**Gallus gallus RNPS1 (RNA binding protein with serine rich domain 1)**

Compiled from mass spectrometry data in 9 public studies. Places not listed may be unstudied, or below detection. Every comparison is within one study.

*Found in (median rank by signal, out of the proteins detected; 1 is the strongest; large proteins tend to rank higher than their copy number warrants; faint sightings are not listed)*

- chondrogenic micromass culture: rank 400 of 5900 (1 study)
- midbrain: rank 490 of 5800 (1 study)
- brain: rank 1200 of 6300 (1 study)
- embryonic fibroblasts: rank 760 of 2300 (1 study)
- DT40 cells: rank 1200 of 5100 (2 studies, 770 to 1700)
- bursa of Fabricius (Gallus gallus with Reticuloendotheliosis virus): rank 1700 of 5600 (1 study)
- liver: rank 2200 of 5300 (1 study)

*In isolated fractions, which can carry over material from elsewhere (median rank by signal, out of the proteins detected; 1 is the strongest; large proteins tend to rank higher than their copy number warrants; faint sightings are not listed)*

- DT40 cells, chromatin: rank 650 of 4200 (1 study)

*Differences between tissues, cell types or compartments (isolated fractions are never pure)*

- Gallus gallus embryo cells | migrasomes (collagen) vs cell body | 3.1x lower (n=3)
- Gallus gallus embryo cells | migrasomes (trypsin) vs cell body | 2.6x lower (n=2)